# Bacillus subtilis putR, Proline-responsive transcriptional activator PutR [P94393]

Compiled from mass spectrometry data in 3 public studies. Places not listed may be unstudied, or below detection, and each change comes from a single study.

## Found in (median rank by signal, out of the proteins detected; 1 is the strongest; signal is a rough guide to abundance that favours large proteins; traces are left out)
  cultured cells — #1000 of 1700 (1 study)
  pellicle biofilm — #1700 of 2500 (1 study)

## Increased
  60 min at 54 °C vs before heat shock, wild type, in Bacillus subtilis cultures grown in LB medium at 37 °C: 3.5× (n=3)
  20 h vs 8 h of biofilm growth, in pellicle biofilm of Bacillus subtilis NCIB 3610: 1.7× (n=3)